# Oxindolylalanine

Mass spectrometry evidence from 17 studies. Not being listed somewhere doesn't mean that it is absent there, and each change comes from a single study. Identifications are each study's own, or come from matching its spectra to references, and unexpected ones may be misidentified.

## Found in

  blood plasma (Homo sapiens): 3 studies
  skeletal muscle (Bos taurus): 2 studies
  blood serum (Mus musculus): 2 studies
  right ventricle (Rattus norvegicus): 2 studies
  edible part (Allium cepa): 1 study
  edible part (Allium sativum): 1 study
  edible part (Capsicum annuum): 1 study
  edible part (Cicer arietinum): 1 study
  edible part (Glycine max): 1 study
  feces (Homo sapiens): 1 study
  cecum (Mus musculus with Escherichia coli): 1 study
  cecum (Mus musculus): 1 study
  cultured kidney cells (Mus musculus): 1 study
  heart (Mus musculus): 1 study
  proximal small intestine contents (Mus musculus): 1 study
  mid small intestine contents (Mus musculus): 1 study
  distal small intestine contents (Mus musculus): 1 study
  edible part (Ocimum basilicum): 1 study
  rumen fluid (Ovis aries): 1 study
  blood plasma (Rattus norvegicus): 1 study
  edible part (Solanum lycopersicum): 1 study
  edible part (Solanum tuberosum): 1 study

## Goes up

  amoxicillin vs vehicle — luminal contents of the cecum of C57BL/6 mice — 3.7× (n=6)
  amoxicillin vs vehicle — luminal contents of the colon of C57BL/6 mice — 3.1× (n=5)

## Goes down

  STZ plus high-fat diet (STAM) vs control at 7 weeks of age — serum of male C57BL/6 STAM-model mice at 7 weeks of age — 2.1× (n=5)
  amoxicillin vs vehicle — luminal contents of the distal small intestine of C57BL/6 mice — 1.6× (n=6)